SQD2 (Sulfoquinovosyl transferase SQD2), Arabidopsis thaliana

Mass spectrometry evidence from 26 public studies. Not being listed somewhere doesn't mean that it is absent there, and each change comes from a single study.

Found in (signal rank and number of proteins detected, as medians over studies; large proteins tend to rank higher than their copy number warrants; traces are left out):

- cultured cells; #1000 of 3500 (1 study)
- seed; #2000 of 7800 (1 study)
- rosette; #2000 of 4600 (2 studies)
- leaf; #1800 of 3200 (3 studies, 1300 to 2400)
- shoot; #2100 of 4400 (5 studies, 1200 to 3100)
- seedling; #2300 of 4700 (7 studies, 1800 to 4500)
- whole plant; #2300 of 4600 (3 studies, 1600 to 3100)
- root; #3100 of 7600 (3 studies, 2300 to 5500)

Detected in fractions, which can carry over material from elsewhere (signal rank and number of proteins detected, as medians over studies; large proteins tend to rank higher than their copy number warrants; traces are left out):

- shoot, thylakoids; #460 of 2600 (1 study)

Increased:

- imbibed (48 h) vs after-ripened seeds, monosomal fraction [seeds of Arabidopsis thaliana accession Col-0]: 2.7x (n=3)
- 150 mM NaCl for 2 days vs untreated, in Col-0 [seedlings of Arabidopsis thaliana Col-0]: 1.6x (n=3)
- light-grown vs dark-grown [Arabidopsis thaliana cell suspension cultures]: 6.7x (n=4)

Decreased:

- phosphate vs phosphate-starved [Arabidopsis thaliana suspension cell cultures]: 3.4x (n=4)
- phosphite vs phosphate-starved [Arabidopsis thaliana suspension cell cultures]: 1.8x (n=4)
- phosphate vs phosphite [Arabidopsis thaliana suspension cell cultures]: 1.9x (n=4)
- pNHP1 line vs wild type [leaves of 28-day-old Arabidopsis thaliana plants]: 1.8x (n=3)
- pNHP2 line vs wild type [leaves of 28-day-old Arabidopsis thaliana plants]: 1.8x (n=3)
- 48 h phosphate resupply vs continued phosphate starvation [roots of Arabidopsis thaliana seedlings]: 4.1x (n=4)
- lincomycin vs untreated, in Col-0 [6-day-old Arabidopsis thaliana Col-0 seedlings]: 6x (n=3)
- var1-1 mutant vs wild type, under cold stress at 12 °C [whole Arabidopsis thaliana plants]: 3.7x (n=3)
- 48 h phosphate resupply vs continued phosphate starvation [shoots of Arabidopsis thaliana seedlings]: 3.3x (n=4)
- nitrogen starvation vs control with nitrogen [Arabidopsis thaliana Col-0 plants]: 3.4x (n=4)